== Os04g0682800 protein (Os04g0682800), Oryza sativa ==

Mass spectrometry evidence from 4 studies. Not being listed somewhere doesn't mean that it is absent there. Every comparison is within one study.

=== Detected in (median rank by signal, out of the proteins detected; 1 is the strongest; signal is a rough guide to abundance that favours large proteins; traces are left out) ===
leaf | no. 1500 of 6800 (2 studies, 780 to 2300)
seedling | no. 1500 of 4200 (1 study)
shoot | no. 1500 of 4300 (1 study)
shoot (Oryza sativa with Rhizoctonia solani) | no. 1600 of 4300 (1 study)